## Ixodes ricinus Putative heteroproteinous nuclear ribonucleoprotein u-like 1 (V5I066)

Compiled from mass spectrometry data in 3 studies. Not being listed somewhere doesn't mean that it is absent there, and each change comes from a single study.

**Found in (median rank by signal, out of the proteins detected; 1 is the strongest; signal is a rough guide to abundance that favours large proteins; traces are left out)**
  midgut: no. 260 of 820 (3 studies, 230 to 400)

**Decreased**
  midgut of Ixodes ricinus nymphs; two days of feeding vs unfed: 2.5x (n=3)
  midgut of Ixodes ricinus nymphs; fully fed vs unfed: 2.2x (n=3)
  midgut of adult female Ixodes ricinus ticks; 4 days after detachment vs unfed: 2.2x (n=3)